## Secreted protein (SCO7657) in Streptomyces coelicolor

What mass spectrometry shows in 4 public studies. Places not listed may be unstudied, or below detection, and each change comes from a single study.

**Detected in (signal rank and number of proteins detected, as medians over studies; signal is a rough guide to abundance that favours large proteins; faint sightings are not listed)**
- cultured cells [rank 660 of 2000 (3 studies, 31 to 670)]

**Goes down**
- strain 2H1A vs wild type [Streptomyces coelicolor colonies grown on SFM agar]: 40× (n=3)
- strain 2H1I vs wild type [Streptomyces coelicolor colonies grown on SFM agar]: quantified only in Wild type (n=3)
- strain 8H1B vs wild type [Streptomyces coelicolor colonies grown on SFM agar]: 130× (n=3)
- strain 9H1A vs wild type [Streptomyces coelicolor colonies grown on SFM agar]: quantified only in Wild type (n=3)
- strain 9H1B vs wild type [Streptomyces coelicolor colonies grown on SFM agar]: 68× (n=3)
- tetracycline (0.25 µg/ml, 2 h) vs untreated, in wild type [70S ribosome fractions from wild-type Streptomyces coelicolor A3(2) cells]: 1.6× (n=4)